Title: Rho GTPase activating protein at 1A, isoform E (RhoGAP1A), Drosophila melanogaster [X2JC00]

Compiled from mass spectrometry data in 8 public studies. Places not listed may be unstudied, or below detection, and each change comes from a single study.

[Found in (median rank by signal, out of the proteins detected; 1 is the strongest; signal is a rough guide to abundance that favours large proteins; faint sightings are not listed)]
* midgut | #1700 of 2400 (1 study)
* head | #2800 of 5800 (2 studies, 2100 to 3500)
* prepupa | #3300 of 6900 (1 study)
* larva | #3100 of 5000 (1 study)
* testis | #3700 of 5700 (1 study)

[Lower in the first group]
* salm knockdown vs wild type — indirect flight muscles of adult Drosophila melanogaster — 3.9x (n=2)

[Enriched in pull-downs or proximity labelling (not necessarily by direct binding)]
* MIM-Emerald pull-down vs yw control pull-down — anti-GFP pull-downs from salivary glands of third instar Drosophila melanogaster larvae — 5.2x (n=4)
* Cmb:GFP with GFP nanobody-TurboID vs flies without Cmb:GFP — streptavidin pull-downs from testes lysates of Drosophila expressing GFP nanobody-TurboID — 4x (n=3)

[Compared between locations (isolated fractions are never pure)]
* jump muscle vs flight muscle — Drosophila melanogaster — 7.2x lower (n=2)